## LOC107049543 (Purine rich element binding protein B) in Gallus gallus [A0A8V0ZEG5]

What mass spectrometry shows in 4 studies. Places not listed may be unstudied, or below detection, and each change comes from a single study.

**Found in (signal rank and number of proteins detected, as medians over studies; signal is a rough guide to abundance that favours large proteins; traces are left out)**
• brain; #1200 of 6300 (1 study)
• DT40 cells; #1000 of 4100 (1 study)
• embryonic fibroblasts; #770 of 2300 (1 study)
• liver; #2300 of 5300 (1 study)

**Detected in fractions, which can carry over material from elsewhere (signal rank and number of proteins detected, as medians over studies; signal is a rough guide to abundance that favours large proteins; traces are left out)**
• DT40 cells, chromatin; #730 of 4200 (1 study)